Title: hisG – ATP phosphoribosyltransferase, Escherichia coli

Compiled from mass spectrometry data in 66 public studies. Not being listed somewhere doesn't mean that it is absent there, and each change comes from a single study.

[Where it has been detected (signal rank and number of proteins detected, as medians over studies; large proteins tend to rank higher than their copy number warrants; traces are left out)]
- cultured cells (Escherichia coli with Eggerthella lenta): rank 240 of 1300 (1 study)
- cultured cells: rank 450 of 1700 (56 studies, middle half 250 to 870)
- cultured cells (Escherichia coli with Piromyces finnis): rank 480 of 1600 (1 study)
- adhered cells: rank 440 of 950 (1 study)
- biofilm: rank 980 of 2100 (2 studies, 670 to 1300)
- cultured cells (Escherichia coli with Escherichia phage hildybeyeler): rank 1100 of 2400 (1 study)
- cultured cells (Escherichia coli with Escherichia virus T7): rank 1300 of 2700 (1 study)

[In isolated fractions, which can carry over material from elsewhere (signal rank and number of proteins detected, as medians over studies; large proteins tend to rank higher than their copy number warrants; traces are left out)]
- cultured cells, soluble fraction: rank 160 of 2100 (1 study)
- cultured cells, protein aggregates: rank 200 of 2400 (1 study)
- cultured cells, insoluble fraction: rank 310 of 2100 (1 study)
- culture medium (Escherichia phage lambda with Escherichia coli): rank 280 of 1500 (1 study)
- cultured cells, soluble high molecular weight fraction: rank 340 of 1800 (1 study)

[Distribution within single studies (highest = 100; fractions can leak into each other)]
- fractions of cultured cells: membrane vesicles, gradient fraction 8 100, membrane vesicles 95, membrane vesicles, gradient fraction 11 77, membrane vesicles, gradient fraction 10 70, down to membrane vesicles, gradient fraction 5 49

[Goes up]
- norvaline added vs no addition, editing-deficient IleRS with clpB deletion — Escherichia coli K-12 cells — 2.4x (n=4)
- norvaline added vs no addition, editing-deficient IleRS — Escherichia coli K-12 cells — 2.2x (n=4)
- hfq deletion vs wild type — Escherichia coli K-12 MG1655 cells grown in Gutnick minimal medium and nitrogen-starved for 24 h — 1.8x (n=3)
- nitroxoline-resistant mutant M7 vs wild type — Escherichia coli ATCC 25922 grown to early stationary phase in Mueller-Hinton broth — 1.7x (n=4)
- mnmA deletion vs wild type — Escherichia coli BW25113 cells grown anaerobically in LB with nitrate — 2.1x (n=3)
- K4M* strain vs K4e parental strain, during mevalonate production — engineered formatotrophic Escherichia coli K4 strains carrying the mevalonate pathway plasmid — 1.9x (n=4)
- evolved K4Me1 vs K4e parental strain, during mevalonate production — engineered formatotrophic Escherichia coli K4 strains carrying the mevalonate pathway plasmid — 2.1x (n=4)
- evolved K4Me2 vs K4e parental strain, during mevalonate production — engineered formatotrophic Escherichia coli K4 strains carrying the mevalonate pathway plasmid — 5x (n=4)
- evolved K4Me2 vs K4e parental strain — engineered formatotrophic Escherichia coli K4 strains — 1.5x (n=3)
- argR deletion vs wild type, both in glucose plus L-arginine — Escherichia coli BW25113 cells grown in M9 minimal medium — 2x (n=3)
- argR deletion vs wild type, both in glucose plus casamino acids — Escherichia coli BW25113 cells grown in M9 minimal medium — 2.1x (n=3)
- Resc4 expression vs natural metC expression — soluble fraction of E. coli delta metC cells grown in minimal medium to stationary phase — 1.9x (n=3)
- EPEC-1 TirAA infection (2 h) vs uninfected — human SNU-C5 colorectal cancer cells — 24x (n=2)

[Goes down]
- 90 min outgrowth vs stationary phase (0 min) — Escherichia coli K-12 cells growing in LB — 3.9x (n=2)
- exponential phase vs lag phase — Escherichia coli K-12 DH5α cells grown in M9LB medium — 1.8x (n=3)
- exponential phase vs lag phase — OOPS interphase (protein-RNA adducts) from UV-cross-linked Escherichia coli K-12 DH5α cells grown in M9LB medium — 1.5x (n=3)
- sdsR deletion vs wild type — Escherichia coli K-12 MG1655 cells grown in Gutnick minimal medium and nitrogen-starved for 24 h — 1.7x (n=3)
- nitroxoline-resistant mutant M10 vs wild type — Escherichia coli ATCC 25922 grown to early stationary phase in Mueller-Hinton broth — 2.8x (n=4)
- lon E240K suppressor vs rnpA49 parent, both at 30 C — Escherichia coli K-12 MG1655 cultures — 2.2x (n=2)
- lon E240K suppressor vs rnpA49 parent, both at 40 C — Escherichia coli K-12 MG1655 cultures — 2.5x (n=2)
- 5x rnpA49 amplification vs rnpA49 parent, both at 30 C — Escherichia coli K-12 MG1655 cultures — 3.2x (n=2)
- 5x rnpA49 amplification vs rnpA49 parent, both at 40 C — Escherichia coli K-12 MG1655 cultures — 2.8x (n=2)
- recA deletion vs wild type, both treated with ciprofloxacin — Escherichia coli ATCC 25922 cultures in LB medium — 2.1x (n=6)
- recA deletion vs wild type, both treated with ciprofloxacin — Escherichia coli clinical isolate FI14 cultures in LB medium — 1.6x (n=6)
- glucose plus casamino acids vs glucose only, wild type — Escherichia coli BW25113 cells grown in M9 minimal medium — 5x (n=3)
- glucose plus casamino acids vs glucose only, argR deletion — Escherichia coli BW25113 cells grown in M9 minimal medium — 3.4x (n=3)
- glucose plus casamino acids vs glucose only, strain LY177 — Escherichia coli cells grown in M9 minimal medium — 2.7x (n=3)